== LOC100286357, 60S ribosomal protein L27a-3 in Zea mays ==

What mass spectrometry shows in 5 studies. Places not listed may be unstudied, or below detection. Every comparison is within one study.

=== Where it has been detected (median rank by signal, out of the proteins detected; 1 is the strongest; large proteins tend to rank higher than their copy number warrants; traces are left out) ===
  root: rank 270 of 1600 (2 studies, 200 to 340)
  root (Zea mays with Herbaspirillum seropedicae): rank 500 of 1000 (1 study)

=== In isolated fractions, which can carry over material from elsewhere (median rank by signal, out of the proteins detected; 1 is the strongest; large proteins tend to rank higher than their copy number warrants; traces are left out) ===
  root, soluble fraction: rank 97 of 1100 (1 study)
  leaf, depleted of abundant proteins: rank 560 of 2100 (1 study)